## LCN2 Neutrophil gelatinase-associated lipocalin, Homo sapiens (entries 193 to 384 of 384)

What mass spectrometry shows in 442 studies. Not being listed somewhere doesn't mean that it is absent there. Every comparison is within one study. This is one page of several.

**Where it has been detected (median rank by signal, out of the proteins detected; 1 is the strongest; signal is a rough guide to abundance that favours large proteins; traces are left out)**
* thyroid gland | no. 2200 of 4000 (1 study)
* exocrine pancreas | no. 2700 of 5800 (2 studies, 2200 to 3100)
* breast | no. 2900 of 6600 (2 studies, 1700 to 4100)
* kidney cortex | no. 2500 of 4600 (2 studies, 2100 to 2800)
* kidney tubulointerstitium | no. 3000 of 6800 (1 study)
* granulosa cells | no. 2800 of 5700 (1 study)
* monocytes | no. 2200 of 3400 (1 study)
* craniopharyngioma | no. 2800 of 5300 (1 study)
* ABC-1 cells | no. 2200 of 3300 (1 study)
* colon organoids | no. 2900 of 5400 (2 studies, 620 to 5200)
* Caco-2 cells | no. 3500 of 7400 (1 study)
* intermediate monocytes | no. 2600 of 4100 (1 study)
* Caco-2 cells (Homo sapiens with Severe acute respiratory syndrome coronavirus 2) | no. 3500 of 7400 (1 study)
* MCF10A cells | no. 3200 of 6300 (2 studies, 750 to 5700)
* OECM-1 cells | no. 3500 of 6700 (1 study)
* NCI-H660 cells | no. 4200 of 9500 (1 study)
* peripheral blood leukemia cells | no. 3300 of 5600 (2 studies, 2900 to 3700)
* HCT116 cells | no. 4100 of 7600 (2 studies, 2900 to 5200)
* MCF7 cells | no. 4300 of 8600 (1 study)
* adrenal gland | no. 3900 of 6900 (2 studies, 3700 to 4200)
* DLD-1 cells | no. 4700 of 8900 (3 studies, 2600 to 6200)
* SW480 cells | no. 4600 of 8500 (3 studies, 2800 to 6000)
* medulloblastoma | no. 4500 of 8200 (1 study)
* medulloblastoma tumor | no. 4500 of 8300 (1 study)
* brain | no. 4100 of 6300 (1 study)
* left ventricle | no. 4100 of 6100 (2 studies, 3400 to 4700)
* LS180 cells | no. 5600 of 11000 (1 study)
* cardiac organoids | no. 4600 of 6600 (1 study)
* SNU-C5 cells | no. 5200 of 8000 (1 study)
* N/TERT-1 keratinocytes | no. 4800 of 6900 (1 study)
* SNU-C5 cells (Homo sapiens with Escherichia coli) | no. 6000 of 9100 (1 study)
* PSN1 cells | no. 6000 of 8900 (1 study)
* 1321N1 cells | no. 7400 of 11000 (1 study)

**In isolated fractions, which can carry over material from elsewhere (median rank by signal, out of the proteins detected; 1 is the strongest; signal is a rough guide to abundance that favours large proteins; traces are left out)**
* nasal epithelial cells, mucus | no. 3 of 4000 (1 study)
* bronchial epithelial cells, mucus | no. 4 of 4000 (1 study)
* colorectal cancer organoids, culture medium | no. 5 of 3700 (1 study)
* bronchial epithelial cells, apical secretome | no. 5 of 500 (1 study)
* HepG2 cells, culture medium | no. 14 of 1100 (1 study)
* LoVo cells, culture medium | no. 20 of 2100 (1 study)
* HCC4011 cells, culture medium | no. 13 of 850 (1 study)
* HT-29 cells, culture medium | no. 25 of 2200 (1 study)
* AsPC-1 cells, culture medium | no. 24 of 1300 (1 study)
* colorectal cancer cell lines, culture medium | no. 45 of 4100 (1 study)
* A431 cells, culture medium | no. 29 of 1100 (1 study)
* MDA-MB-468 cells, culture medium | no. 56 of 2400 (1 study)
* pancreatic cancer cell lines, culture medium | no. 64 of 2900 (2 studies, 29 to 99)
* neutrophils, culture medium | no. 9 of 45 (1 study)
* HBEC34-KT cells, culture medium | no. 120 of 5000 (1 study)
* neutrophils, neutrophil extracellular traps | no. 34 of 400 (2 studies, 24 to 44)
* SW480 cells, culture medium | no. 110 of 3700 (2 studies, 24 to 190)
* wastewater, soluble fraction (Homo sapiens with Sus scrofa with Gallus gallus with Bos taurus with Rattus norvegicus with Mus musculus) | no. 49 of 620 (1 study)
* HPDE cells, culture medium | no. 95 of 2000 (1 study)
* leukocyte- and platelet-rich fibrin, culture medium | no. 65 of 900 (1 study)
* MHCC97L cells, culture medium | no. 82 of 1100 (1 study)
* neutrophils, cytosol | no. 80 of 980 (2 studies, 71 to 90)
* blood plasma, perchloric acid-soluble fraction | no. 75 of 660 (1 study)
* red blood cells, membrane vesicles | no. 59 of 410 (1 study)
* cancer-associated fibroblasts, culture medium | no. 190 of 4100 (1 study)
* BxPC-3 cells, culture medium | no. 160 of 2600 (1 study)
* HNSCC cell lines, culture medium | no. 190 of 3000 (1 study)
* HaCaT cells, culture medium | no. 110 of 890 (2 studies, 42 to 170)
* lung, soluble fraction | no. 180 of 2300 (1 study)
* HCC4006 cells, culture medium | no. 110 of 850 (1 study)
* lung cancer cell lines, culture medium | no. 270 of 4100 (1 study)
* MCF7 cells, extracellular vesicles | no. 220 of 2600 (1 study)
* wound fluid, peptide fraction (<30 kDa filtrate) | no. 130 of 840 (1 study)
* PANC-1 cells, culture medium | no. 180 of 1600 (1 study)
* bronchoalveolar lavage fluid, depleted of abundant proteins | no. 160 of 1200 (2 studies, 150 to 170)
* amniotic fluid, depleted of abundant proteins (Homo sapiens with Human cytomegalovirus) | no. 150 of 960 (1 study)
* urine, extracellular vesicles | no. 230 of 1700 (2 studies, 78 to 390)
* HT-29 cells, extracellular vesicles | no. 280 of 2300 (1 study)
* salivary pellicle, pellicle | no. 120 of 450 (1 study)
* pancreatic ductal adenocarcinoma cells, secretome | no. 350 of 3100 (1 study)
* bone marrow, extracellular vesicles | no. 190 of 950 (1 study)
* pancreatic cancer cell lines, cell surface | no. 410 of 3600 (1 study)
* blood plasma, depleted of abundant proteins | no. 260 of 1300 (8 studies, middle half 78 to 300)
* saliva, extracellular vesicles | no. 220 of 900 (2 studies, 120 to 320)
* blood, depleted of abundant proteins | no. 210 of 710 (1 study)
* KM12L4a cells, culture medium | no. 420 of 2700 (1 study)
* ascites, extracellular vesicles | no. 340 of 1600 (2 studies, 300 to 370)
* COLO 205 cells, culture medium | no. 400 of 2200 (1 study)
* H2228 cells, culture medium | no. 310 of 1300 (1 study)
* stomach, ultrafiltrate below 10 kDa | no. 350 of 1700 (1 study)
* hemodialysis filter membrane eluate, eluate | no. 290 of 1000 (1 study)
* A549 cells, late endosomes (Homo sapiens with Influenza A virus) | no. 770 of 7200 (1 study)
* MDA-MB-231 cells, culture medium | no. 480 of 2700 (1 study)
* A549 cells, early endosomes (Homo sapiens with Influenza A virus) | no. 890 of 7400 (1 study)
* SUIT-2 cells, culture medium | no. 470 of 1900 (1 study)
* appendix, lysosome-enriched fraction | no. 510 of 2100 (1 study)
* keratinocytes, culture medium | no. 460 of 1600 (1 study)
* PC-3 cells, extracellular vesicles | no. 950 of 3600 (1 study)

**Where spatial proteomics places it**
* nucleus (UniProt gives secreted and cytoplasmic granule lumen) | NCI-H1568 cells

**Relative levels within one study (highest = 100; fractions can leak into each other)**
* upper aerodigestive tract cancer cell lines 100, pancreas cancer cell lines 70, large intestine cancer cell lines 39, stomach cancer cell lines 20, down to pleura cancer cell lines 7
* HCC1937 cells 100, HCC1569 cells 46, HCC1954 cells 39, HCC70 cells 32, down to LCC2 cells 8
* SUM149PT cells 100, BT-20 cells 15, HCC1143 cells 9, CAL-51 cells 7, down to T47D cells 4
* HCC1937 cells 100, MDA-MB-468 cells 22, MDA-MB-231 cells 16, HCC2157 cells 14, down to MDA-MB-453 cells 9
* Kupffer cells 100
* HCC1937 cells 100, BT-20 cells 6, MDA-MB-415 cells 3, T47D cells 2, down to MCF7 cells 1
* SU.86.86 cells 100
* NUGC cells 100
* stromal vascular fraction 100
* A431 cells 100
* AsPC-1 cells 100, Panc 10.05 cells 77, SW1990 cells 77, HPAC cells 21, down to PANC-1 cells 3
* NCI-H1437 cells culture medium 100, NCI-H1975 cells culture medium 1
* CaOV3 cells 100, NIH:OVCAR-3 cells 43
* gastric tumor tissue 100, gastric tumor stroma 35, gastric tumor tissue immune cells 16

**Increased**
* human A431 epidermoid carcinoma cells; gefitinib (48 h) vs untreated, both with control siRNA: 1.4× (n=3)
* human A431 epidermoid carcinoma cells; gefitinib (48 h) vs untreated, both with BCL6 siRNA: 1.4× (n=3)
* human A549 lung adenocarcinoma cells; bleomycin (60 ug/mL, 72 h) vs DMSO control: 4.7× (n=5)
* human A549 cells; influenza A virus infection (18 h) vs mock: 2.7× (n=3)
* human A549 lung carcinoma cells; cisplatin vs dimethylformamide vehicle: 2.6× (n=5)
* human stem cell-derived lung alveolar type II epithelial cells; nsp15 H235A EndoU mutant vs wild-type SARS-CoV-2 (72 h): quantified only in H235A 72h (n=3)
* human stem cell-derived lung alveolar type II epithelial cells; nsp15 K290A EndoU mutant vs wild-type SARS-CoV-2 (72 h): quantified only in K290A 72h (n=3)
* ascending colon biopsies from pediatric patients; ulcerative colitis affected area vs control: 9.4× (n=30)
* ascending colon biopsies from pediatric patients; ulcerative colitis affected area vs non-affected area: 20× (n=9)
* blood plasma of children, depleted of 12 abundant proteins; bacterial infection vs viral infection: 7.7× (n=38)
* large extracellular vesicles isolated from blood plasma of healthy adults; 7 days storage vs immediate processing, citrate tube: 30× (n=3)
* serum from human adults; ARDS vs healthy controls: 4.8× (n=5)
* primary normal human bronchial epithelial cells (NHBE) grown in culture; SARS-CoV infection vs mock, both vehicle-treated: 3.5× (n=6)
* primary normal human bronchial epithelial cells (NHBE) grown in culture; SARS-CoV-2 infection vs mock, both vehicle-treated: 3.1× (n=6)
* human BxPC-3 pancreatic ductal adenocarcinoma cells; RS-35d (20 µM, 24 h) vs DMSO vehicle: quantified only in RS-35d (n=3)
* human Calu-3 lung adenocarcinoma cells; alpha variant SARS-CoV-2 (7 days) vs not infected: 1.4× (n=3)
* human carotid artery tissue; complicated lesion vs atheromatous plaque: quantified only in complicated lesion (n=5)
* cerebrospinal fluid from human patients; subarachnoid hemorrhage vs control: 1.9× (n=4)
* extracellular vesicles isolated from the interstitium of human colon tissue; colon tumour vs non-tumour mucosa: 2.6× (n=10)
* colon tissue of patients with metastatic colorectal cancer; primary colorectal carcinoma vs normal adjacent mucosa: 7.4× (n=4)
* colon tissue from colorectal cancer patients; colorectal cancer tumor vs adjacent normal tissue: 5.4× (n=45)
* colon mucosa from surgical resections of humans; inflamed Crohn's disease vs non-IBD control: 13× (n=8)
* colorectal adenocarcinoma tissue of colorectal cancer patients vs colonic mucosa of colorectal cancer patients; colorectal adenocarcinoma vs matched benign colonic mucosa: 21× (n=15)
* secreted proteins in conditioned medium of cultured human cells; STM METTL3 inhibitor vs DMSO: 2.1× (n=4)
* laser-microdissected dermis of human skin biopsies; lesional vs non-lesional skin of psoriasis patients: quantified only in lesional (n=8)
* serum-free conditioned medium (secretome) of human DLD1 colorectal cancer cells; TXNIP knockout vs non-targeting control: 1.8× (n=3)
* human H1944 lung adenocarcinoma cells grown after hormone deprivation; hydrocortisone (2.75 µM, 48 h) vs vehicle: 2.7× (n=3)
* culture medium of human HaCaT keratinocytes; IL-1β vs vehicle control: 27× (n=5)
* secreted proteins in serum-free conditioned medium of human HS-5 bone marrow stromal cells; LYN knockout vs wild type: quantified only in LYN KO (n=3)
* human HT29 colorectal cancer cells; PHD2 and GSTP1 double knockout vs control: 13× (n=3)
* human HT-29 colorectal adenocarcinoma cells; 50 µM mitragynine (24 h) vs DMSO vehicle: 1.6× (n=5)
* ileal biopsies from patients with Crohn's disease; ulcer edge vs paired non-involved tissue: 2.7× (n=8)
* infrarenal abdominal aorta tissue from human adults; aneurysm tissue without thrombus vs control aorta: 17× (n=5)
* intestinal biopsies (ileum or colon) from newly diagnosed, treatment-naive patients and healthy controls; Crohn's disease vs healthy control: 3.8× (n=67)
* decellularized extracellular matrix deposited by iPSC-derived cardiac fibroblasts; pro-fibrotic conditions (no bFGF, higher seeding density) vs control (bFGF): quantified only in Pro-fibrotic (n=3)
* human jejunal enteroids derived from adult stem cells; basal-out suspension culture vs Matrigel culture, both in differentiation medium for 6 days: 2.8× (n=4)
* RIPA-soluble protein fraction of human liver tissue; severe alcohol-related hepatitis vs healthy liver: 5× (n=11)
* RIPA-soluble protein fraction of human liver tissue; severe alcohol-related hepatitis vs alcohol-related cirrhosis: 4.8× (n=12)
* human LN-229 glioblastoma cells stably expressing shRNA; HOTAIRM1 shRNA knockdown vs non-target shRNA: 12× (n=4)
* human LNCaP cells; compound T (48 h) vs DMSO: quantified only in LNCaP T (n=3)
* airway cells laser-microdissected from human lung tissue sections; fibrotic honeycomb airways vs fibrotic uninvolved airways: 5× (n=10)
* human MCF7 breast cancer cells; co-culture with MDA-MB-231 cells (24 h, Transwell) vs culture alone: 1.3× (n=3)
* human MCF-7 breast cancer cells FACS-sorted from 3D spheroids; co-culture with neural progenitor cells vs spheroids alone: 2.2× (n=4)
* human MDA-MB-231 breast cancer cells; CD44 siRNA knockdown vs control: 1.4× (n=3)
* serum-free culture medium of human MDA-MB-231 breast cancer cells; palbociclib (7 days) vs DMSO: 2× (n=3)
* human NCI-H1944 lung adenocarcinoma cells; IFN-γ (48 h) vs no IFN-γ, both with PTP4A1 siRNA: 1.3× (n=3)
* human OE33 oesophageal adenocarcinoma cells; radioresistant OE33R vs parental radiosensitive OE33P: 11× (n=4)
* human PaTu-8902 pancreatic cancer cells; 500 nM brequinar (7 days) vs DMSO: 2.8× (n=3)
* human PaTu-8902 pancreatic cancer cells; 5 uM brequinar (7 days) vs DMSO: 2.9× (n=3)
* human PC-3 prostate cancer cells; long-term zinc treatment vs untreated: 99× (n=3)
* human PC3 cells; compound T (48 h) vs DMSO: 2.8× (n=3)
* skin biopsies of human volunteers; skin incision vs contralateral non-incised skin: 16× (n=21)
* full-thickness skin biopsies from leg wounds of healthy older adults; 2 days after wounding vs 1 day after wounding: 4.5× (n=14)
* full-thickness skin biopsies from leg wounds of healthy older adults; 7 days after wounding vs 1 day after wounding: 2.8× (n=14)
* sonicate fluid from arthroplasty components removed at revision surgery from people; periprosthetic joint infection vs non-infectious arthroplasty failure: 14× (n=24)
* postoperative abdominal drain fluid from patients after pancreatic surgery; postoperative leakage vs no leakage, day 3 after surgery: 1.9× (n=14)
* urine of adult people; CKD stage 5 vs healthy controls: 3× (n=6)
* urine of adult people; CKD stage 5 vs CKD stage 1: 11× (n=9)
* tissue-engineered human veins; reconditioning with whole blood vs decellularized: 4.5× (n=15)

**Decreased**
* human 22Rv1 prostate cancer cells vs human RWPE-1 benign prostate epithelial cells; 22Rv1 prostate cancer cells vs benign RWPE-1 cells, both in MEM: quantified only in RWPE-1 MEM (n=3)
* adrenal gland tissue from children; adrenocortical tumour vs normal adrenal tissue: 1.9× (n=32)
* surgically resected breast tissue from patients with triple-negative breast cancer; triple-negative breast tumor vs matched adjacent non-tumor tissue: 4.8× (n=9)
* primary normal human bronchial epithelial cells (NHBE) grown in culture; DZNep vs vehicle, SARS-CoV infected: 2.4× (n=6)
* primary normal human bronchial epithelial cells (NHBE) grown in culture; DZNep vs vehicle, SARS-CoV-2 infected: 1.9× (n=6)
* human C3A hepatocellular carcinoma cells; 3D culture vs 2D culture: 3.7× (n=3)
* human Calu-3 cells; SARS-CoV-2 infection (24 h) vs mock: 1.6× (n=3)
* human HCC827 lung adenocarcinoma cells; gefitinib-resistant HCC827/GR vs parental HCC827: 3.8× (n=3)
* human HCCLM3 hepatocellular carcinoma cells; TGFB1 (10 ng/mL, 48 h) vs untreated: 5.2× (n=3)
* human Huh7 hepatoma cells; 1 mM FAC with copper vs untreated: 1.5× (n=4)
* human jejunal enteroids derived from adult stem cells; apical-out suspension culture vs Matrigel culture, both in differentiation medium for 6 days: 5.9× (n=4)
* human LNCaP prostate cancer cells vs human RWPE-1 benign prostate epithelial cells; LNCaP prostate cancer cells vs benign RWPE-1 cells, both in MEM: quantified only in RWPE-1 MEM (n=3)
* human NCI-H1944 lung adenocarcinoma cells; IFN-γ (24 h) vs no IFN-γ, both with negative control siRNA: 1.8× (n=3)
* human NCI-H1944 lung adenocarcinoma cells; IFN-γ (48 h) vs no IFN-γ, both with negative control siRNA: 1.3× (n=3)
* human NCI-H1944 lung adenocarcinoma cells; IFN-γ (24 h) vs no IFN-γ, both with PTP4A1 siRNA: 1.7× (n=3)
* neutrophil extracellular traps released by human blood neutrophils; PAR2 agonist AC 264613 (100 µM, 3 h) vs untreated: 2.3× (n=3)
* human PC3 prostate cancer cells vs human RWPE-1 benign prostate epithelial cells; PC3 prostate cancer cells vs benign RWPE-1 cells, both in MEM: 4.1× (n=3)
* erythrocyte membrane vesicles extruded from ghosts of human donor erythrocytes; blood frozen at -80 °C for 21 days vs fresh, extruded vesicles: 7.7× (n=3)

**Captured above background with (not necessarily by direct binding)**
* neutravidin pull-downs of clicked probe-labeled proteins from human epithelial cancer cells; alk-IAA vs DMSO vehicle: quantified only in alk-IAA (n=4)

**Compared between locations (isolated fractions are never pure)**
* Homo sapiens ascites; EV-rich SEC fraction vs bulk protein SEC fraction: 3.5× higher (n=12)
* archival FFPE triple-negative breast cancer tissue, laser-microdissected cellular neighborhoods; immune-enriched vs tumor-enriched cellular neighborhood: 10× higher (n=4)
* Homo sapiens; cultured fibroblasts vs cultured keratinocytes: quantified only in keratinocytes (n=5)
* conditioned medium of human DiFi colorectal cancer cells; supermeres vs extracellular vesicle pellet, 2D culture: quantified only in Supermere 2D (n=3)
* Homo sapiens; tumor cell regions vs cancer-associated fibroblast regions: 2.3× higher (n=3)
* Homo sapiens; low-density vs normal-density neutrophils, both from G-CSF-treated donors: 3.1× lower (n=6)
* laser-microdissected formalin-fixed paraffin-embedded lung sections from people with idiopathic pulmonary fibrosis; blood vessels vs alveoli: 6× lower (n=3)
* Homo sapiens; skull vs pelvis: 1.8× lower (n=15)